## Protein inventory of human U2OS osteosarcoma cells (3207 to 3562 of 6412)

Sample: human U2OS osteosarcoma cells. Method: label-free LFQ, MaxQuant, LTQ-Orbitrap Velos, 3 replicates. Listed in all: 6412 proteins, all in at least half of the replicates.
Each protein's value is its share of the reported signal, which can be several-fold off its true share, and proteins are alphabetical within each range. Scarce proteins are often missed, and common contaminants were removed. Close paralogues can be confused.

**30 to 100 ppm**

| gene | protein |
| --- | --- |
| AARS2 | Alanine--tRNA ligase, mitochondrial |
| AARSD1 | Alanyl-tRNA editing protein Aarsd1 |
| ABCB1 | ATP-dependent translocase ABCB1 |
| ABCB7 | Iron-sulfur clusters transporter ABCB7, mitochondrial |
| ABCC4 | ATP-binding cassette sub-family C member 4 |
| ABRACL | Costars family protein ABRACL |
| ADD1 | Alpha-adducin |
| ADGRE5 | Adhesion G protein-coupled receptor E5 |
| AFF4 | AF4/FMR2 family member 4 |
| AFTPH | Aftiphilin |
| AIF1L | Allograft inflammatory factor 1-like |
| ALG5 | Dolichyl-phosphate beta-glucosyltransferase |
| ANKFY1 | Rabankyrin-5 |
| APIP | Methylthioribulose-1-phosphate dehydratase |
| APOBEC3C | DNA dC->dU-editing enzyme APOBEC-3C |
| ARFGEF1 | Brefeldin A-inhibited guanine nucleotide-exchange protein 1 |
| ARFIP2 | Arfaptin-2 |
| ARPIN | Arpin |
| ASAH1 | Acid ceramidase |
| ASCC2 | Activating signal cointegrator 1 complex subunit 2 |
| ASF1B | Histone chaperone ASF1B |
| ATG16L1 | Autophagy-related protein 16-1 |
| ATG9A | Autophagy-related protein 9A |
| ATL2 | Atlastin-2 |
| ATM | Serine-protein kinase ATM |
| B4DWA9 | cDNA FLJ57214, highly similar to TBC1 domain family member 22A |
| BAZ1A | Bromodomain adjacent to zinc finger domain protein 1A |
| BCL10 | B-cell lymphoma/leukemia 10 |
| BCS1L | Mitochondrial chaperone BCS1 |
| BNIP1 | Vesicle transport protein SEC20 |
| BRAF | Serine/threonine-protein kinase B-raf |
| BRD7 | Bromodomain-containing protein 7 |
| BRIP1 | Fanconi anemia group J protein |
| BUD31 | Protein BUD31 homolog |
| C11orf54 | Ester hydrolase C11orf54 |
| C2CD5 | C2 domain-containing protein 5 |
| C3orf26 | Cms1 ribosomal small subunit homolog |
| CC2D1B | Coiled-coil and C2 domain-containing protein 1B |
| CCDC102A | Coiled-coil domain-containing protein 102A |
| CCDC134 | Coiled-coil domain-containing protein 134 |
| CCDC51 | Mitochondrial potassium channel |
| CDC20 | Cell division cycle protein 20 homolog |
| CDC37L1 | Hsp90 co-chaperone Cdc37-like 1 |
| CENPK | Centromere protein K |
| CENPM | Centromere protein M |
| CEP44 | Centrosomal protein of 44 kDa |
| CFAP298 | Cilia- and flagella-associated protein 298 |
| CHMP3 | Charged multivesicular body protein 3 |
| CLEC16A | Protein CLEC16A |
| CLPP | ATP-dependent Clp protease proteolytic subunit, mitochondrial |
| CMBL | Carboxymethylenebutenolidase homolog |
| CNOT2 | CCR4-NOT transcription complex subunit 2 |
| CNPY4 | Protein canopy homolog 4 |
| CNRIP1 | CB1 cannabinoid receptor-interacting protein 1 |
| COA7 | Cytochrome c oxidase assembly factor 7 |
| COG7 | Conserved oligomeric Golgi complex subunit 7 |
| CPPED1 | Serine/threonine-protein phosphatase CPPED1 |
| CSNK1D | Casein kinase I isoform delta |
| CSRP3 | Cysteine and glycine-rich protein 3 |
| CTCF | Transcriptional repressor CTCF |
| CTU2 | Cytoplasmic tRNA 2-thiolation protein 2 |
| CWF19L1 | CWF19-like protein 1 |
| CXADR | Coxsackievirus and adenovirus receptor |
| CYP20A1 | Cytochrome P450 20A1 |
| CZIB | CXXC motif containing zinc binding protein |
| DAB2 | Disabled homolog 2 |
| DCAF8 | DDB1- and CUL4-associated factor 8 |
| DDI2 | Protein DDI1 homolog 2 |
| DIABLO | Diablo IAP-binding mitochondrial protein |
| DICER1 | Endoribonuclease Dicer |
| DIDO1 | Death-inducer obliterator 1 |
| DOCK5 | Dedicator of cytokinesis protein 5 |
| DPH6 | Diphthine--ammonia ligase |
| DUS3L | tRNA-dihydrouridine(47) synthase [NAD(P)(+)]-like |
| ECI2 | Enoyl-CoA delta isomerase 2 |
| EDC3 | Enhancer of mRNA-decapping protein 3 |
| EIF4G3 | Eukaryotic translation initiation factor 4 gamma 3 |
| EMC2 | ER membrane protein complex subunit 2 |
| ENOPH1 | Enolase-phosphatase E1 |
| EP400 | E1A-binding protein p400 |
| EPC1 | Enhancer of polycomb homolog 1 |
| ESYT2 | Extended synaptotagmin-2 |
| EXOC6B | Exocyst complex component 6B |
| FAHD2A/FAHD2B | Oxaloacetate tautomerase FAHD2A, mitochondrial |
| FAM111B | Serine protease FAM111B |
| FAM118B | Protein FAM118B |
| FBXW11 | F-box/WD repeat-containing protein 11 |
| FKBP7 | Peptidyl-prolyl cis-trans isomerase FKBP7 |
| FLAD1 | FAD synthase |
| FNBP1L | Formin-binding protein 1-like |
| FNDC3B | Fibronectin type III domain-containing protein 3B |
| FRG1 | Protein FRG1 |
| GATAD2B | Transcriptional repressor p66-beta |
| GDAP1 | Ganglioside-induced differentiation-associated protein 1 |
| GDPGP1 | GDP-D-glucose phosphorylase 1 |
| GFM2 | Ribosome-releasing factor 2, mitochondrial |
| GIT1 | ARF GTPase-activating protein GIT1 |
| GLMN | Glomulin |
| GMDS | GDP-mannose 4,6 dehydratase |
| GMPPA | Mannose-1-phosphate guanylyltransferase regulatory subunit alpha |
| GPAT4 | Glycerol-3-phosphate acyltransferase 4 |
| GPC1 | Glypican-1 |
| GPRC5A | Retinoic acid-induced protein 3 |
| GPSM1 | G-protein-signaling modulator 1 |
| GRB10 | Growth factor receptor-bound protein 10 |
| GTF2H1 | General transcription factor IIH subunit 1 |
| GTF3C2 | General transcription factor 3C polypeptide 2 |
| GUF1 | Translation factor GUF1, mitochondrial |
| HBS1L | HBS1-like protein |
| HCCS | Holocytochrome c-type synthase |
| HDAC7 | Histone deacetylase 7 |
| HEATR5B | HEAT repeat-containing protein 5B |
| HECTD3 | E3 ubiquitin-protein ligase HECTD3 |
| HELLS | Lymphoid-specific helicase |
| HERC1 | Probable E3 ubiquitin-protein ligase HERC1 |
| HMBS | Porphobilinogen deaminase |
| HMOX1 | Heme oxygenase 1 |
| HOMER1 | Homer protein homolog 1 |
| HPS5 | BLOC-2 complex member HPS5 |
| IDI1 | Isopentenyl-diphosphate Delta-isomerase 1 |
| IFT56 | Intraflagellar transport protein 56 |
| IFT74 | Intraflagellar transport protein 74 homolog |
| INTS13 | Integrator complex subunit 13 |
| IREB2 | Iron-responsive element-binding protein 2 |
| ISOC2 | Isochorismatase domain-containing protein 2 |
| ITCH | E3 ubiquitin-protein ligase Itchy homolog |
| IWS1 | Protein IWS1 homolog |
| KAT8 | Histone acetyltransferase KAT8 |
| KGD4 | Alpha-ketoglutarate dehydrogenase component 4 |
| KHNYN | Protein KHNYN |
| KIAA0586 | Protein TALPID3 |
| KIF20A | Kinesin-like protein KIF20A |
| KIF2A | Kinesin-like protein KIF2A |
| KLC4 | Kinesin light chain 4 |
| KMT2A | Histone-lysine N-methyltransferase 2A |
| KPNA6 | Importin subunit alpha-7 |
| KTI12 | Protein KTI12 homolog |
| KYAT3 | Kynurenine--oxoglutarate transaminase 3 |
| LACTB2 | Endoribonuclease LACTB2 |
| LANCL1 | Glutathione S-transferase LANCL1 |
| LCMT1 | Leucine carboxyl methyltransferase 1 |
| LEMD2 | LEM domain-containing protein 2 |
| LGALS8 | Galectin-8 |
| LNPEP | Leucyl-cystinyl aminopeptidase |
| LRCH3 | DISP complex protein LRCH3 |
| LRRC8A | Volume-regulated anion channel subunit LRRC8A |
| LRRCC1 | Leucine-rich repeat and coiled-coil domain-containing protein 1 |
| LRRFIP2 | Leucine-rich repeat flightless-interacting protein 2 |
| LSM1 | U6 snRNA-associated Sm-like protein LSm1 |
| LSM12 | Protein LSM12 |
| LTV1 | Protein LTV1 homolog |
| LYSMD2 | LysM and putative peptidoglycan-binding domain-containing protein 2 |
| MAGT1 | Dolichyl-diphosphooligosaccharide--protein glycosyltransferase subunit MAGT1 |
| MAIP1 | m-AAA protease-interacting protein 1, mitochondrial |
| MAN2B1 | Lysosomal alpha-mannosidase |
| MAOB | Amine oxidase [flavin-containing] B |
| MAPK14 | Mitogen-activated protein kinase 14 |
| MBD2 | Methyl-CpG-binding domain protein 2 |
| MCAM | Cell surface glycoprotein MUC18 |
| MED14 | Mediator of RNA polymerase II transcription subunit 14 |
| MED24 | Mediator of RNA polymerase II transcription subunit 24 |
| MEF2D | Myocyte-specific enhancer factor 2D |
| MELTF | Melanotransferrin |
| METTL15 | 12S rRNA N(4)-cytidine methyltransferase METTL15 |
| METTL5 | rRNA N(6)-adenosine-methyltransferase METTL5 |
| MFSD10 | Major facilitator superfamily domain-containing protein 10 |
| MIS12 | Protein MIS12 homolog |
| MPP7 | MAGUK p55 subfamily member 7 |
| MRFAP1 | MORF4 family-associated protein 1 |
| MRI1 | Methylthioribose-1-phosphate isomerase |
| MRPL46 | Large ribosomal subunit protein mL46 |
| MRPL53 | Large ribosomal subunit protein mL53 |
| MRPL9 | Large ribosomal subunit protein bL9m |
| MRPS14 | Small ribosomal subunit protein uS14m |
| MRPS31 | Small ribosomal subunit protein mS31 |
| MRPS6 | Small ribosomal subunit protein bS6m |
| MTX1 | Metaxin-1 |
| MYO1E | Unconventional myosin-Ie |
| NAA16 | N-alpha-acetyltransferase 16, NatA auxiliary subunit |
| NBEAL2 | Neurobeachin-like protein 2 |
| NCAPG2 | Condensin-2 complex subunit G2 |
| NCBP2 | Nuclear cap-binding protein subunit 2 |
| NCDN | Neurochondrin |
| NCS1 | Neuronal calcium sensor 1 |
| NDRG2 | Protein NDRG2 |
| NDUFB4 | NADH dehydrogenase [ubiquinone] 1 beta subcomplex subunit 4 |
| NDUFS5 | NADH dehydrogenase [ubiquinone] iron-sulfur protein 5 |
| NDUFS6 | NADH dehydrogenase [ubiquinone] iron-sulfur protein 6, mitochondrial |
| NELFA | Negative elongation factor A |
| NHERF2 | Na(+)/H(+) exchange regulatory cofactor NHE-RF2 |
| NKRF | NF-kappa-B-repressing factor |
| NOCT | Nocturnin |
| NOL3 | Nucleolar protein 3 |
| NOP53 | Ribosome biogenesis protein NOP53 |
| NSMCE3 | Non-structural maintenance of chromosomes element 3 homolog |
| NUDCD2 | NudC domain-containing protein 2 |
| NUMBL | Numb-like protein |
| OGDHL | 2-oxoglutarate dehydrogenase-like, mitochondrial |
| OPTN | Optineurin |
| ORC3 | Origin recognition complex subunit 3 |
| OSGEP | tRNA N6-adenosine threonylcarbamoyltransferase |
| OTUD4 | OTU domain-containing protein 4 |
| OXA1L | Mitochondrial inner membrane protein OXA1L |
| PAK4 | Serine/threonine-protein kinase PAK 4 |
| PANK2 | Pantothenate kinase 2, mitochondrial |
| PCCA | Propionyl-CoA carboxylase alpha chain, mitochondrial |
| PCF11 | Pre-mRNA cleavage complex 2 protein Pcf11 |
| PDCD2 | Programmed cell death protein 2 |
| PDE12 | 2',5'-phosphodiesterase 12 |
| PDLIM1 | PDZ and LIM domain protein 1 |
| PDP1 | [Pyruvate dehydrogenase [acetyl-transferring]]-phosphatase 1, mitochondrial |
| PEX3 | Peroxisomal biogenesis factor 3 |
| PFKFB2 | 6-phosphofructo-2-kinase/fructose-2,6-bisphosphatase 2 |
| PHACTR4 | Phosphatase and actin regulator 4 |
| PHF10 | PHD finger protein 10 |
| PIGS | GPI-anchor transamidase component PIGS |
| PIP4K2B | Phosphatidylinositol 5-phosphate 4-kinase type-2 beta |
| PKN1 | Serine/threonine-protein kinase N1 |
| PLEK2 | Pleckstrin-2 |
| PLXNA1 | Plexin-A1 |
| POLA1 | DNA polymerase alpha catalytic subunit |
| POLB | DNA polymerase beta |
| POLR1G | DNA-directed RNA polymerase I subunit RPA34 |
| POLR2E | DNA-directed RNA polymerases I, II, and III subunit RPABC1 |
| POLRMT | DNA-directed RNA polymerase, mitochondrial |
| POMP | Proteasome maturation protein |
| PPA2 | Inorganic pyrophosphatase 2, mitochondrial |
| PPIP5K2 | Inositol hexakisphosphate and diphosphoinositol-pentakisphosphate kinase 2 |
| PPP4R3B | Serine/threonine-protein phosphatase 4 regulatory subunit 3B |
| PQBP1 | Polyglutamine-binding protein 1 |
| PREB | Guanine nucleotide-exchange factor SEC12 |
| PRKAB1 | 5'-AMP-activated protein kinase subunit beta-1 |
| PRKCD | Protein kinase C delta type |
| PTDSS1 | Phosphatidylserine synthase 1 |
| PTPRF | Receptor-type tyrosine-protein phosphatase F |
| PTS | 6-pyruvoyl tetrahydrobiopterin synthase |
| PYCR2 | Pyrroline-5-carboxylate reductase 2 |
| QSER1 | Glutamine and serine-rich protein 1 |
| RAB18 | Ras-related protein Rab-18 |
| RAB22A | Ras-related protein Rab-22A |
| RAB23 | Ras-related protein Rab-23 |
| RAB29 | Ras-related protein Rab-7L1 |
| RAP1A | Ras-related protein Rap-1A |
| RAPGEF6 | Rap guanine nucleotide exchange factor 6 |
| RAPH1 | Ras-associated and pleckstrin homology domains-containing protein 1 |
| RARS2 | Probable arginine--tRNA ligase, mitochondrial |
| RB1CC1 | RB1-inducible coiled-coil protein 1 |
| RBM6 | RNA-binding protein 6 |
| RCC1L | RCC1-like G exchanging factor-like protein |
| RELA | Transcription factor p65 |
| RER1 | Protein RER1 |
| RGPD3 | RanBP2-like and GRIP domain-containing protein 3 |
| RGS10 | Regulator of G-protein signaling 10 |
| RNF114 | E3 ubiquitin-protein ligase RNF114 |
| RPE/RPEL1 | Ribulose-phosphate 3-epimerase |
| RPL10 | Putative uncharacterized protein RPL10 |
| RPTOR | Regulatory-associated protein of mTOR |
| RRP7A | Ribosomal RNA-processing protein 7 homolog A |
| RRP9 | U3 small nucleolar RNA-interacting protein 2 |
| RTN3 | Reticulon-3 |
| SAMD9 | Sterile alpha motif domain-containing protein 9 |
| SBNO1 | Protein strawberry notch homolog 1 |
| SCAF8 | SR-related and CTD-associated factor 8 |
| SCCPDH | Saccharopine dehydrogenase-like oxidoreductase |
| SCYL2 | SCY1-like protein 2 |
| SDC4 | Syndecan-4 |
| SDCBP | Syntenin-1 |
| SDHC | Succinate dehydrogenase cytochrome b560 subunit, mitochondrial |
| SEC14L2 | SEC14-like protein 2 |
| SEC62 | Translocation protein SEC62 |
| SHTN1 | Shootin-1 |
| SIN3B | Paired amphipathic helix protein Sin3b |
| SLBP | Histone RNA hairpin-binding protein |
| SLC1A4 | Neutral amino acid transporter A |
| SLC25A11 | Mitochondrial 2-oxoglutarate/malate carrier protein |
| SLC25A22 | Mitochondrial glutamate carrier 1 |
| SLC27A4 | Long-chain fatty acid transport protein 4 |
| SLC5A6 | Sodium-dependent multivitamin transporter |
| SMAP1 | Stromal membrane-associated protein 1 |
| SMAP2 | Stromal membrane-associated protein 2 |
| SMARCA2 | SWI/SNF-related matrix-associated actin-dependent regulator of chromatin subfamily A member 2 |
| SMARCD2 | SWI/SNF-related matrix-associated actin-dependent regulator of chromatin subfamily D member 2 |
| SMURF2 | E3 ubiquitin-protein ligase SMURF2 |
| SNRPB2 | U2 small nuclear ribonucleoprotein B'' |
| SNX7 | Sorting nexin-7 |
| SOS1 | Son of sevenless homolog 1 |
| SPAST | Spastin |
| SPG7 | Mitochondrial inner membrane m-AAA protease component paraplegin |
| SRBD1 | S1 RNA-binding domain-containing protein 1 |
| ST1A5 | cDNA FLJ37450 fis, clone BRAWH2010354, highly similar to Monoamine-sulfating phenol sulfotransferase (EC 2.8.2.1) |
| STEAP3 | Metalloreductase STEAP3 |
| STK38L | Serine/threonine-protein kinase 38-like |
| STRBP | Spermatid perinuclear RNA-binding protein |
| STX8 | Syntaxin-8 |
| SUMO2 | Small ubiquitin-related modifier 2 |
| SYF2 | Pre-mRNA-splicing factor SYF2 |
| SYNJ2 | Synaptojanin-2 |
| TARS2 | Threonine--tRNA ligase, mitochondrial |
| TBC1D5 | TBC1 domain family member 5 |
| TEP1 | Telomerase protein component 1 |
| TEX2 | Testis-expressed protein 2 |
| TFB2M | Dimethyladenosine transferase 2, mitochondrial |
| THY1 | Thy-1 membrane glycoprotein |
| TIA1 | Cytotoxic granule associated RNA binding protein TIA1 |
| TIMM17A | Mitochondrial import inner membrane translocase subunit Tim17-A |
| TMED4 | Transmembrane emp24 domain-containing protein 4 |
| TMEM147 | BOS complex subunit TMEM147 |
| TMEM30A | Cell cycle control protein 50A |
| TMEM70 | Transmembrane protein 70, mitochondrial |
| TMF1 | TATA element modulatory factor |
| TMTC3 | Protein O-mannosyl-transferase TMTC3 |
| TOPBP1 | DNA topoisomerase 2-binding protein 1 |
| TPMT | Thiopurine S-methyltransferase |
| TRIM26 | Tripartite motif-containing protein 26 |
| TRIM32 | E3 ubiquitin-protein ligase TRIM32 |
| TRIOBP | TRIO and F-actin-binding protein |
| TRMT112 | Multifunctional methyltransferase subunit TRM112-like protein |
| TRMT61A | tRNA (adenine(58)-N(1))-methyltransferase catalytic subunit TRMT61A |
| TSPYL1 | Testis-specific Y-encoded-like protein 1 |
| TSPYL5 | Testis-specific Y-encoded-like protein 5 |
| TUT1 | Speckle targeted PIP5K1A-regulated poly(A) polymerase |
| TVP23C | Golgi apparatus membrane protein TVP23 homolog C |
| TWSG1 | Twisted gastrulation protein homolog 1 |
| UBE2Q1 | Ubiquitin-conjugating enzyme E2 Q1 |
| UBE4A | Ubiquitin conjugation factor E4 A |
| UBFD1 | Ubiquitin domain-containing protein UBFD1 |
| UBL5 | Ubiquitin-like protein 5 |
| UBR7 | Putative E3 ubiquitin-protein ligase UBR7 |
| UIMC1 | BRCA1-A complex subunit RAP80 |
| UNC119B | Protein unc-119 homolog B |
| UNK | RING finger protein unkempt homolog |
| UQCRB | Cytochrome b-c1 complex subunit 7 |
| URB2 | Unhealthy ribosome biogenesis protein 2 homolog |
| USP16 | Ubiquitin carboxyl-terminal hydrolase 16 |
| VAC14 | Protein VAC14 homolog |
| VPS37B | Vacuolar protein sorting-associated protein 37B |
| VPS41 | Vacuolar protein sorting-associated protein 41 homolog |
| WARS2 | Tryptophan--tRNA ligase, mitochondrial |
| WASHC1/WASH3P | WASH complex subunit 1 |
| WDR4 | tRNA (guanine-N(7)-)-methyltransferase non-catalytic subunit WDR4 |
| WDR44 | WD repeat-containing protein 44 |
| WDR48 | WD repeat-containing protein 48 |
| WDR70 | WD repeat-containing protein 70 |
| WDR74 | WD repeat-containing protein 74 |
| WRNIP1 | ATPase WRNIP1 |
| XIAP | E3 ubiquitin-protein ligase XIAP |
| XRCC1 | DNA repair protein XRCC1 |
| XRN1 | 5'-3' exoribonuclease 1 |
| YTHDC2 | 3'-5' RNA helicase YTHDC2 |
| ZHX1 | Zinc fingers and homeoboxes protein 1 |
| ZNF318 | Zinc finger protein 318 |
| ZNF598 | E3 ubiquitin-protein ligase ZNF598 |
| ZNFX1 | NFX1-type zinc finger-containing protein 1 |
| ZNRD2 | Protein ZNRD2 |
| ZWILCH | Protein zwilch homolog |
| ZZEF1 | Zinc finger ZZ-type and EF-hand domain-containing protein 1 |